# Paxx PAXX, non-homologous end joining factor, Rattus norvegicus

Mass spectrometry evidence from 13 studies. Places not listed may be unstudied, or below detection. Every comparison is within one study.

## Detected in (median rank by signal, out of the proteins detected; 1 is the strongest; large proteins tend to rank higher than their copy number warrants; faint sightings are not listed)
  thymus: rank 1500 of 3800 (1 study)
  cardiomyocytes: rank 1900 of 4000 (1 study)
  PC12 cells: rank 2000 of 3900 (1 study)
  kidney tubules: rank 3100 of 5900 (1 study)
  kidney: rank 3800 of 7600 (2 studies, 3400 to 4200)
  cerebellar white matter: rank 3000 of 4900 (1 study)
  trigeminal ganglion: rank 3000 of 4800 (1 study)
  glomerulus: rank 3600 of 6200 (1 study)
  neurointermediate lobe of pituitary: rank 3800 of 7000 (1 study)
  testis: rank 3400 of 5600 (1 study)
  cerebellum molecular layer: rank 3300 of 5100 (1 study)
  heart: rank 4200 of 6500 (2 studies, 3900 to 4400)
  INS-1E cells: rank 5300 of 10000 (1 study)
  lung: rank 4900 of 7600 (2 studies, 3500 to 6200)

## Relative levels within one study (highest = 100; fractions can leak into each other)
  fractions of INS-1E cells: cytoplasm 100, whole 27, membranes 4

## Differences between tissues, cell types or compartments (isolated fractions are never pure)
  Rattus norvegicus INS-1E cells; cytoplasm vs total lysate: 2.8× higher (n=3)
  Rattus norvegicus INS-1E cells; membrane fraction vs total lysate: 7.1× lower (n=3)